Title: LAS1-like, ribosome biogenesis factor (Las1l), Rattus norvegicus [A0A096MJM8]

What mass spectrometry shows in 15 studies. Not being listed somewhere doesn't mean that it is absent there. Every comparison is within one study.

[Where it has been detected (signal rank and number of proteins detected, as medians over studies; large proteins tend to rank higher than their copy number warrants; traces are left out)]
* heart primordium  no. 1100 of 7200 (1 study)
* primitive heart tube  no. 1700 of 7100 (1 study)
* astrocytes  no. 1800 of 3700 (1 study)
* cortical neurons  no. 2200 of 4700 (1 study)
* INS-1E cells  no. 3300 of 10000 (1 study)
* atrial cardiomyocytes  no. 2500 of 4400 (1 study)
* NR8383 cells  no. 2900 of 6000 (1 study)
* neurointermediate lobe of pituitary  no. 3300 of 7400 (2 studies, 2700 to 4000)
* Sertoli cells  no. 2700 of 4400 (1 study)
* INS-1 cells  no. 3000 of 5000 (1 study)
* bone marrow mesenchymal stromal cells  no. 3800 of 7300 (1 study)
* R28 cells  no. 2900 of 4200 (1 study)
* cultured neuronal cells  no. 4100 of 6300 (1 study)

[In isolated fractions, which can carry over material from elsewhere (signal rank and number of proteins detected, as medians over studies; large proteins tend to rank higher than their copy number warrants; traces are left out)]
* INS-1E cells, nucleus  no. 830 of 9300 (1 study)
* L6 myoblasts, membranes  no. 1500 of 6200 (1 study)
* INS-1E cells, membranes  no. 2500 of 9300 (1 study)

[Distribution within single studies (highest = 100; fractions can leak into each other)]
* fractions of INS-1E cells: nucleus 100, membranes 14, whole 10, cytoplasm 2

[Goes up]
* 3D spheroid culture vs 2D monolayer culture [primary cells from DMBA-induced mammary tumours of female Wistar rats, expanded in culture]: 1.5-fold (n=5)

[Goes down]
* 7-day myotubes vs undifferentiated myoblasts [membrane-enriched fraction of rat L6 myoblast cell line differentiated into myotubes]: 1.3-fold (n=3)

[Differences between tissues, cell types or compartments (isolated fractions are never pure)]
* cytoplasm vs total lysate [Rattus norvegicus INS-1E cells]: 5.3-fold lower (n=3)
* nucleus vs total lysate [Rattus norvegicus INS-1E cells]: 9.2-fold higher (n=3)